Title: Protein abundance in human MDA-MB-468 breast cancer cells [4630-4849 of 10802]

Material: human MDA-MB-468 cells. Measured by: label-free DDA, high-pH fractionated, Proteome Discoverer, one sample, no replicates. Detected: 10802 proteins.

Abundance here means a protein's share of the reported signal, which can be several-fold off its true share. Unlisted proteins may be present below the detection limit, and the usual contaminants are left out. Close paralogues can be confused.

Gene	Accession	Description	Abundance (ppm)
PABIR2	Q7Z309	PABIR family member 2	20
SLC37A4	O43826	Glucose-6-phosphate exchanger SLC37A4	20
GGA2	Q9UJY4	ADP-ribosylation factor-binding protein GGA2	20
USP54	Q70EL1	Ubiquitin carboxyl-terminal hydrolase 54	20
RPE	Q96AT9	Ribulose-phosphate 3-epimerase	20
TPRN	Q4KMQ1	Taperin	20
AP1S1	P61966	AP-1 complex subunit sigma-1A	20
GLDC	P23378	Glycine dehydrogenase (decarboxylating), mitochondrial	20
CKS2	P33552	Cyclin-dependent kinases regulatory subunit 2	20
IFIT3	O14879	Interferon-induced protein with tetratricopeptide repeats 3	20
ADPGK	Q9BRR6	ADP-dependent glucokinase	20
GPCPD1	Q9NPB8	Glycerophosphocholine phosphodiesterase GPCPD1	20
EEF2K	O00418	Eukaryotic elongation factor 2 kinase	20
RPS6KA5	O75582	Ribosomal protein S6 kinase alpha-5	20
SLC6A14	Q9UN76	Sodium- and chloride-dependent neutral and basic amino acid transporter B(0+)	20
CCDC134	Q9H6E4	Coiled-coil domain-containing protein 134	20
PIBF1	Q8WXW3	Progesterone-induced-blocking factor 1	20
QNG1	Q5T6V5	Queuosine 5'-phosphate N-glycosylase/hydrolase	20
STK4	Q13043	Serine/threonine-protein kinase 4	20
TMEM30A	Q9NV96	Cell cycle control protein 50A	20
ATG4B	Q9Y4P1	Cysteine protease ATG4B	20
TUT4	Q5TAX3	Terminal uridylyltransferase 4	20
MRTFB	Q9ULH7	Myocardin-related transcription factor B	20
TAGLN	Q01995	Transgelin	20
SOAT1	P35610	Sterol O-acyltransferase 1	20
BAK1	Q16611	Bcl-2 homologous antagonist/killer	20
UBFD1	O14562	Ubiquitin domain-containing protein UBFD1	20
NRK	Q7Z2Y5	Nik-related protein kinase	20
CIAO2A	Q9H5X1	Cytosolic iron-sulfur assembly component 2A	20
ITCH	Q96J02	E3 ubiquitin-protein ligase Itchy homolog	20
GALNT10	Q86SR1	Polypeptide N-acetylgalactosaminyltransferase 10	20
EIF4G3	O43432	Eukaryotic translation initiation factor 4 gamma 3	20
CMIP	Q8IY22	C-Maf-inducing protein	19
HPF1	Q9NWY4	Histone PARylation factor 1	19
MASTL	Q96GX5	Serine/threonine-protein kinase greatwall	19
LIG4	P49917	DNA ligase 4	19
DTNBP1	Q96EV8	Dysbindin	19
SFXN4	Q6P4A7	Sideroflexin-4	19
NKAP	Q8N5F7	NF-kappa-B-activating protein	19
SIRT2	Q8IXJ6	NAD-dependent protein deacetylase sirtuin-2	19
DYNLT3	P51808	Dynein light chain Tctex-type 3	19
SMG5	Q9UPR3	Nonsense-mediated mRNA decay factor SMG5	19
MYO5C	Q9NQX4	Unconventional myosin-Vc	19
PHKG2	P15735	Phosphorylase b kinase gamma catalytic chain, liver/testis isoform	19
KTI12	Q96EK9	Protein KTI12 homolog	19
CHCHD1	Q96BP2	Small ribosomal subunit protein mS37	19
FHIP2A	Q5W0V3	FHF complex subunit HOOK interacting protein 2A	19
BRPF3	Q9ULD4	Bromodomain and PHD finger-containing protein 3	19
ELOF1	P60002	Transcription elongation factor 1 homolog	19
CYP2S1	Q96SQ9	Cytochrome P450 2S1	19
PRMT7	Q9NVM4	Protein arginine N-methyltransferase 7	19
RPL26L1	Q9UNX3	Ribosomal protein uL24-like	19
MED27	Q6P2C8	Mediator of RNA polymerase II transcription subunit 27	19
TRAPPC5	Q8IUR0	Trafficking protein particle complex subunit 5	19
CNOT11	Q9UKZ1	CCR4-NOT transcription complex subunit 11	19
ENO2	P09104	Gamma-enolase	19
ZBTB11	O95625	Zinc finger and BTB domain-containing protein 11	19
R3HDM1	Q15032	R3H domain-containing protein 1	19
GCFC2	P16383	Intron Large complex component GCFC2	19
UTP3	Q9NQZ2	Something about silencing protein 10	19
SMG6	Q86US8	Telomerase-binding protein EST1A	19
MAN1A2	O60476	Mannosyl-oligosaccharide 1,2-alpha-mannosidase IB	19
TUBGCP4	Q9UGJ1	Gamma-tubulin complex component 4	19
PLBD2	Q8NHP8	Putative phospholipase B-like 2	19
GAB2	Q9UQC2	GRB2-associated-binding protein 2	19
PHC3	Q8NDX5	Polyhomeotic-like protein 3	19
IKBIP	Q70UQ0	Inhibitor of nuclear factor kappa-B kinase-interacting protein	19
LETMD1	Q6P1Q0	LETM1 domain-containing protein 1	19
MMADHC	Q9H3L0	Cobalamin trafficking protein CblD	19
SFT2D3	Q587I9	Vesicle transport protein SFT2C	19
ACTR5	Q9H9F9	Actin-related protein 5	19
MXI1	P50539	Max-interacting protein 1	19
PPP4R3B	Q5MIZ7	Serine/threonine-protein phosphatase 4 regulatory subunit 3B	19
COA6	Q5JTJ3	Cytochrome c oxidase assembly factor 6 homolog	19
RUSF1	Q96GQ5	RUS family member 1	19
PTPN13	Q12923	Tyrosine-protein phosphatase non-receptor type 13	19
ATP9A	O75110	Probable phospholipid-transporting ATPase IIA	19
POMGNT1	Q8WZA1	Protein O-linked-mannose beta-1,2-N-acetylglucosaminyltransferase 1	19
OPTN	Q96CV9	Optineurin	19
BUD23	O43709	18S rRNA (guanine-N(7))-methyltransferase	19
WDFY3	Q8IZQ1	WD repeat and FYVE domain-containing protein 3	19
VEZT	Q9HBM0	Vezatin	19
MMP14	P50281	Matrix metalloproteinase-14	19
IMP3	Q9NV31	U3 small nucleolar ribonucleoprotein protein IMP3	19
VPS25	Q9BRG1	Vacuolar protein-sorting-associated protein 25	19
DUS2	Q9NX74	tRNA-dihydrouridine(20) synthase [NAD(P)+]-like	19
RAB6A	P20340	Ras-related protein Rab-6A	19
POLR2K	P53803	DNA-directed RNA polymerases I, II, and III subunit RPABC4	19
CACUL1	Q86Y37	CDK2-associated and cullin domain-containing protein 1	19
EMSY	Q7Z589	BRCA2-interacting transcriptional repressor EMSY	19
PPP2R5C	Q13362	Serine/threonine-protein phosphatase 2A 56 kDa regulatory subunit gamma isoform	19
RIN1	Q13671	Ras and Rab interactor 1	19
SETD1A	O15047	Histone-lysine N-methyltransferase SETD1A	19
ICMT	O60725	Protein-S-isoprenylcysteine O-methyltransferase	19
LCP1	P13796	Plastin-2	19
DGKZ	Q13574	Diacylglycerol kinase zeta	19
SERPINB2	P05120	Plasminogen activator inhibitor 2	19
RAPGEF6	Q8TEU7	Rap guanine nucleotide exchange factor 6	19
PDPK1	O15530	3-phosphoinositide-dependent protein kinase 1	19
LGMN	Q99538	Legumain	19
RAVER2	Q9HCJ3	Ribonucleoprotein PTB-binding 2	19
DPEP1	P16444	Dipeptidase 1	19
DERPC	P0CG12	Decreased expression in renal and prostate cancer protein	19
FUT8	Q9BYC5	Alpha-(1,6)-fucosyltransferase	19
SURF1	Q15526	Surfeit locus protein 1	19
NCAPH2	Q6IBW4	Condensin-2 complex subunit H2	19
C12orf57	Q99622	Protein C10	19
NDUFA6	P56556	NADH dehydrogenase [ubiquinone] 1 alpha subcomplex subunit 6	19
RAB3D	O95716	Ras-related protein Rab-3D	19
ARHGEF40	Q8TER5	Rho guanine nucleotide exchange factor 40	19
FUNDC2	Q9BWH2	FUN14 domain-containing protein 2	19
TOMM5	Q8N4H5	Mitochondrial import receptor subunit TOM5 homolog	19
BAD	Q92934	Bcl2-associated agonist of cell death	19
MMTAG2	Q9BU76	Multiple myeloma tumor-associated protein 2	19
MRPL34	Q9BQ48	Large ribosomal subunit protein bL34m	19
FAM241B	Q96D05	Protein FAM241B	19
SLC67A1	Q96BI1	Solute carrier family 67 member A1	19
DPY19L1	Q2PZI1	Protein C-mannosyl-transferase DPY19L1	19
GATD1	Q8NB37	Glutamine amidotransferase-like class 1 domain-containing protein 1	19
PTPN14	Q15678	Tyrosine-protein phosphatase non-receptor type 14	19
ASAP1	Q9ULH1	Arf-GAP with SH3 domain, ANK repeat and PH domain-containing protein 1	19
UBR1	Q8IWV7	E3 ubiquitin-protein ligase UBR1	19
KCTD10	Q9H3F6	BTB/POZ domain-containing adapter for CUL3-mediated RhoA degradation protein 3	19
KIAA0319L	Q8IZA0	Dyslexia-associated protein KIAA0319-like protein	19
CADPS2	Q86UW7	Calcium-dependent secretion activator 2	19
MCFD2	Q8NI22	Multiple coagulation factor deficiency protein 2	19
UBXN8	O00124	UBX domain-containing protein 8	19
MAP4K5	Q9Y4K4	Mitogen-activated protein kinase kinase kinase kinase 5	19
SNAPIN	O95295	SNARE-associated protein Snapin	19
RIPOR1	Q6ZS17	Rho family-interacting cell polarization regulator 1	19
SSX2IP	Q9Y2D8	Afadin- and alpha-actinin-binding protein	19
ANAPC4	Q9UJX5	Anaphase-promoting complex subunit 4	19
SHPK	Q9UHJ6	Sedoheptulokinase	19
VANGL1	Q8TAA9	Vang-like protein 1	19
SDC1	P18827	Syndecan-1	19
NPC1	O15118	NPC intracellular cholesterol transporter 1	19
ZCCHC7	Q8N3Z6	Zinc finger CCHC domain-containing protein 7	19
Mgu	P10746	Uroporphyrinogen-III synthase	19
FHIP2B	Q86V87	FHF complex subunit HOOK-interacting protein 2B	19
URGCP	Q8TCY9	Up-regulator of cell proliferation	19
POGLUT3	Q7Z4H8	Protein O-glucosyltransferase 3	18
SIK3	Q9Y2K2	Serine/threonine-protein kinase SIK3	18
PASK	Q96RG2	PAS domain-containing serine/threonine-protein kinase	18
EPHB4	P54760	Ephrin type-B receptor 4	18
SERPING1	P05155	Plasma protease C1 inhibitor	18
ZCCHC17	Q9NP64	Zinc finger CCHC domain-containing protein 17	18
POLR3H	Q9Y535	DNA-directed RNA polymerase III subunit RPC8	18
MTMR11	A4FU01	Myotubularin-related protein 11	18
CIAO2B	Q9Y3D0	Cytosolic iron-sulfur assembly component 2B	18
TMEM67	Q5HYA8	Meckelin	18
PACSIN1	Q9BY11	Protein kinase C and casein kinase substrate in neurons protein 1	18
RHOT1	Q8IXI2	Mitochondrial Rho GTPase 1	18
ATF2	P15336	Cyclic AMP-dependent transcription factor ATF-2	18
KHDC4	Q7Z7F0	KH homology domain-containing protein 4	18
TRAF4	Q9BUZ4	TNF receptor-associated factor 4	18
CD58	P19256	Lymphocyte function-associated antigen 3	18
CNOT4	O95628	CCR4-NOT transcription complex subunit 4	18
WWTR1	Q9GZV5	WW domain-containing transcription regulator protein 1	18
TYSND1	Q2T9J0	Peroxisomal leader peptide-processing protease	18
TNC	P24821	Tenascin	18
ANKRD13A	Q8IZ07	Ankyrin repeat domain-containing protein 13A	18
RABIF	P47224	Guanine nucleotide exchange factor MSS4	18
LRRC20	Q8TCA0	Leucine-rich repeat-containing protein 20	18
PSD3	Q9NYI0	PH and SEC7 domain-containing protein 3	18
UBE3D	Q7Z6J8	E3 ubiquitin-protein ligase E3D	18
TAF1	P21675	Transcription initiation factor TFIID subunit 1	18
NR2F6	P10588	Nuclear receptor subfamily 2 group F member 6	18
RIGI	O95786	Antiviral innate immune response receptor RIG-I	18
MBNL2	Q5VZF2	Muscleblind-like protein 2	18
MOSPD1	Q9UJG1	Motile sperm domain-containing protein 1	18
GPRC5A	Q8NFJ5	Retinoic acid-induced protein 3	18
ATM	Q13315	Serine-protein kinase ATM	18
OFD1	O75665	Centriole and centriolar satellite protein OFD1	18
CT83	Q5H943	Kita-kyushu lung cancer antigen 1	18
BRD7	Q9NPI1	Bromodomain-containing protein 7	18
HMGN5	P82970	High mobility group nucleosome-binding domain-containing protein 5	18
ZFAND6	Q6FIF0	AN1-type zinc finger protein 6	18
MTMR2	Q13614	Phosphatidylinositol-3,5-bisphosphate 3-phosphatase MTMR2	18
ATG2A	Q2TAZ0	Autophagy-related protein 2 homolog A	18
MARK3	P27448	MAP/microtubule affinity-regulating kinase 3	18
ZFAND5	O76080	AN1-type zinc finger protein 5	18
UAP1L1	Q3KQV9	UDP-N-acetylhexosamine pyrophosphorylase-like protein 1	18
PGGT1B	P53609	Geranylgeranyl transferase type-1 subunit beta	18
ZHX2	Q9Y6X8	Zinc fingers and homeoboxes protein 2	18
AHDC1	Q5TGY3	Transcription factor Gibbin	18
PTPRA	P18433	Receptor-type tyrosine-protein phosphatase alpha	18
CXXC1	Q9P0U4	CXXC-type zinc finger protein 1	18
ZNF384	Q8TF68	Zinc finger protein 384	18
DTX2	Q86UW9	Probable E3 ubiquitin-protein ligase DTX2	18
ARPP19	P56211	cAMP-regulated phosphoprotein 19	18
MAP2	P11137	Microtubule-associated protein 2	18
TRAPPC13	A5PLN9	Trafficking protein particle complex subunit 13	18
GTF2H1	P32780	General transcription factor IIH subunit 1	18
CASKIN2	Q8WXE0	Caskin-2	18
LHPP	Q9H008	Phospholysine phosphohistidine inorganic pyrophosphate phosphatase	18
SEC14L1	Q92503	SEC14-like protein 1	18
PEAK1	Q9H792	Inactive tyrosine-protein kinase PEAK1	18
MAP4K4	O95819	Mitogen-activated protein kinase kinase kinase kinase 4	18
CAMKMT	Q7Z624	Calmodulin-lysine N-methyltransferase	18
ZDHHC3	Q9NYG2	Palmitoyltransferase ZDHHC3	18
MAP4K2	Q12851	Mitogen-activated protein kinase kinase kinase kinase 2	18
RBM15B	Q8NDT2	Putative RNA-binding protein 15B	18
PPL	O60437	Periplakin	18
CCPG1	Q9ULG6	Cell cycle progression protein 1	18
ARNT	P27540	Aryl hydrocarbon receptor nuclear translocator	18
WDR89	Q96FK6	WD repeat-containing protein 89	18
BARD1	Q99728	BRCA1-associated RING domain protein 1	18
LIPA	P38571	Lysosomal acid lipase/cholesteryl ester hydrolase	18
CPVL	Q9H3G5	Probable serine carboxypeptidase CPVL	18
STK39	Q9UEW8	STE20/SPS1-related proline-alanine-rich protein kinase	18
ITPRID2	P28290	Protein ITPRID2	18
PRSS8	Q16651	Prostasin	18
DOCK10	Q96BY6	Dedicator of cytokinesis protein 10	18
SREK1	Q8WXA9	Splicing regulatory glutamine/lysine-rich protein 1	18
CCDC43	Q96MW1	Coiled-coil domain-containing protein 43	18
MBNL1	Q9NR56	Muscleblind-like protein 1	18
FBXO7	Q9Y3I1	F-box only protein 7	18
C17orf75	Q9HAS0	Protein Njmu-R1	18
CKAP2	Q8WWK9	Cytoskeleton-associated protein 2	18
NECAP1	Q8NC96	Adaptin ear-binding coat-associated protein 1	18